**Homo sapiens MANSC1 – MANSC domain-containing protein 1**

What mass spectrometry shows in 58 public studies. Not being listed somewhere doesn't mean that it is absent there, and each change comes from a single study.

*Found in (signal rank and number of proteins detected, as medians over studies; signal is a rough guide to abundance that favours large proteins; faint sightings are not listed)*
  cerebrospinal fluid [no. 470 of 990 (10 studies, middle half 420 to 580)]
  tear fluid [no. 800 of 2100 (2 studies, 760 to 840)]
  germinal vesicle oocytes [no. 1700 of 6000 (1 study)]
  pancreas [no. 1600 of 5400 (2 studies, 960 to 2300)]
  bronchoalveolar lavage fluid [no. 1000 of 2000 (1 study)]
  amniotic fluid [no. 1000 of 1800 (1 study)]
  endothelial colony forming cells [no. 2600 of 8300 (1 study)]
  blood outgrowth endothelial cells [no. 2900 of 8300 (1 study)]
  aortic endothelial cells [no. 3000 of 8600 (1 study)]
  OV81.2 cells [no. 2700 of 7200 (1 study)]
  lung endothelial cells [no. 3200 of 8500 (1 study)]
  umbilical vein endothelial cells [no. 2700 of 5600 (2 studies, 2000 to 3300)]
  liver endothelial cells [no. 3400 of 8400 (1 study)]
  cardiac endothelial cells [no. 3400 of 8400 (1 study)]
  kidney endothelial cells [no. 3500 of 8500 (1 study)]
  TT cells [no. 3600 of 8100 (1 study)]
  LNCaP cells [no. 3800 of 8800 (1 study)]
  brain endothelial cells [no. 3800 of 8500 (1 study)]
  COR-L24 cells [no. 4100 of 8500 (1 study)]
  NCI-H660 cells [no. 4400 of 9500 (1 study)]
  exocrine pancreas [no. 3900 of 6700 (1 study)]
  A549 cells [no. 4200 of 7900 (1 study)]
  colorectal tumor [no. 4400 of 8000 (2 studies, 2900 to 6000)]
  HUVEC [no. 4800 of 8900 (2 studies, 3300 to 6200)]
  colon organoids [no. 4400 of 7500 (1 study)]
  SW1463 cells [no. 4700 of 8600 (1 study)]
  pancreatic islets [no. 4300 of 6900 (1 study)]
  patient-derived tumoroids [no. 4200 of 6600 (1 study)]
  colorectal cancer organoids [no. 4200 of 6200 (1 study)]
  colon goblet cells [no. 4400 of 6800 (1 study)]
  jejunal enteroids [no. 4500 of 6700 (1 study)]
  dermal microvascular endothelial cells [no. 4400 of 6500 (1 study)]
  SU.86.86 cells [no. 5100 of 7900 (1 study)]
  OV231 cells [no. 4900 of 7200 (1 study)]
  OVCAR-3 cells [no. 5600 of 8700 (2 studies, 4800 to 6500)]
  MCF7 cells [no. 5900 of 8600 (1 study)]
  LS180 cells [no. 7400 of 11000 (1 study)]

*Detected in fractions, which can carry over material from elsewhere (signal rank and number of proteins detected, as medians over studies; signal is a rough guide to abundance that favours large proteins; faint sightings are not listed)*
  LS1034 cells, culture medium [no. 1100 of 5700 (1 study)]

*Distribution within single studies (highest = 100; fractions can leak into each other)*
  prostate cancer cell lines 100, pancreas cancer cell lines 90, large intestine cancer cell lines 57, stomach cancer cell lines 44, down to esophagus cancer cell lines 19
  HCC70 cells 100, SK-BR-3 cells 63, LCC2 cells 58, MCF7 cells 52, down to BT-549 cells 29
  HCC1419 cells 100, BT-20 cells 67, CAL-51 cells 61, T47D cells 59, down to MDA-MB-157 cells 27
  HCC1937 cells 100, MDA-MB-453 cells 89, SUM185PE cells 85, HCC1599 cells 56, down to BT-549 cells 35

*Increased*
  chloroquine vs untreated — human Hap1 cells — 7x (n=2)
  chloroquine vs untreated, both DDI2 knockout — human Hap1 cells — 5.3x (n=2)
  AOX expression in COX6B1 knockout vs COX6B1 knockout — human HEK293 cells — 3x (n=3)
  ATP5F1B knockout vs wild type — human HEK293 cells — quantified only in ATP5F1B KO (n=3)
  1 mM FAC vs untreated — human Huh7 hepatoma cells — 1.6x (n=4)
  10 mM FAC vs untreated — human Huh7 hepatoma cells — 3.2x (n=4)
  1 mM FAC with copper vs untreated — human Huh7 hepatoma cells — 1.8x (n=4)
  10 mM FAC with copper vs untreated — human Huh7 hepatoma cells — 3.4x (n=4)
  day 3 vs day 0 of neuronal induction, 2D culture — human ReNcell neural stem cells differentiated into neurons — 1.7x (n=2)
  day 8 vs day 0 of neuronal induction, 2D culture — human ReNcell neural stem cells differentiated into neurons — 2.2x (n=2)
  day 18 vs day 0 of neuronal induction, 2D culture — human ReNcell neural stem cells differentiated into neurons — 2.6x (n=2)
  retinoic acid in 10% FBS for 6 days vs undifferentiated — human SH-SY5Y neuroblastoma cells — 1.7x (n=3)
  retinoic acid in 3% FBS for 6 days vs undifferentiated — human SH-SY5Y neuroblastoma cells — 2.1x (n=3)
  differentiation for 10 days vs undifferentiated, wild type — human SH-SY5Y neuroblastoma cells — 4x (n=3)

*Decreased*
  triple-negative breast tumor vs matched adjacent non-tumor tissue — surgically resected breast tissue from patients with triple-negative breast cancer — 1.9x (n=9)
  SARS-CoV-2 infection (24 h) vs mock — human Calu-3 cells — 2.9x (n=3)
  ancestral SARS-CoV-2 (3 days) vs UV-inactivated ancestral virus — human Calu-3 lung adenocarcinoma cells — 1.3x (n=3)
  alpha variant SARS-CoV-2 (3 days) vs not infected — human Calu-3 lung adenocarcinoma cells — 1.4x (n=3)
  subarachnoid hemorrhage vs control — cerebrospinal fluid from human patients — 1.7x (n=4)
  hypoxia (1% O2, 1 week) vs normoxia (21% O2) — human HEK293 wild-type cells — quantified only in Normoxia (n=3)
  doxycycline-induced AFG3L2 E408Q vs uninduced (DMSO) — human HEK cells with inducible His-tagged AFG3L2 — 1.6x (n=5)
  doxycycline-induced SPG7 E409Q vs uninduced (DMSO) — human HEK cells with inducible His-tagged SPG7 — 2.8x (n=5)
  compound T (48 h) vs DMSO — human LNCaP cells — 2.5x (n=3)
  palbociclib (7 days) vs DMSO — serum-free culture medium of human MDA-MB-231 breast cancer cells — 1.3x (n=3)
  IFN-γ (24 h) vs no IFN-γ, both with negative control siRNA — human NCI-H1944 lung adenocarcinoma cells — 1.6x (n=3)
  IFN-γ (24 h) vs no IFN-γ, both with PTP4A1 siRNA — human NCI-H1944 lung adenocarcinoma cells — 1.6x (n=3)
  compound T (48 h) vs DMSO — human NCI-H660 cells — 1.5x (n=3)
  5 uM brequinar (7 days) vs DMSO — human PaTu-8902 pancreatic cancer cells — 1.9x (n=3)
  temozolomide for 3 days vs untreated — human U251 glioblastoma cells under continuous temozolomide treatment — 1.6x (n=5)
  temozolomide for 6 days vs untreated — human U251 glioblastoma cells under continuous temozolomide treatment — 1.9x (n=5)
  temozolomide for 10 days vs untreated — human U251 glioblastoma cells under continuous temozolomide treatment — 1.6x (n=5)
  temozolomide for 21 days vs untreated — human U251 glioblastoma cells under continuous temozolomide treatment — 2.3x (n=5)

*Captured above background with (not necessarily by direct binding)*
  StcE E447D pull-down vs unenriched lysate — StcE E447D mucin pull-downs from human Capan-2 pancreatic cancer cell lysate vs human Capan-2 pancreatic cancer cell lysate — 21000x (n=3)
  StcE E447D pull-down vs unenriched lysate — StcE E447D mucin pull-downs from human K562 leukemia cell lysate vs human K562 leukemia cell lysate — 53x (n=3)
  StcE E447D pull-down vs unenriched lysate — StcE E447D mucin pull-downs from human OVCAR-3 ovarian cancer cell lysate vs human OVCAR-3 ovarian cancer cell lysate — 1800x (n=3)
  StcE E447D pull-down vs unenriched lysate — StcE E447D mucin pull-downs from human SK-BR-3 breast cancer cell lysate vs human SK-BR-3 breast cancer cell lysate — 4200x (n=3)

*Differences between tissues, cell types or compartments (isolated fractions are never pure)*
  extracellular vesicles vs input CSF — Homo sapiens cerebrospinal fluid — quantified only in input CSF (n=2, technical repeats)
  supermeres vs extracellular vesicle pellet, 3D culture — conditioned medium of human DiFi colorectal cancer cells — 7.1x higher (n=3)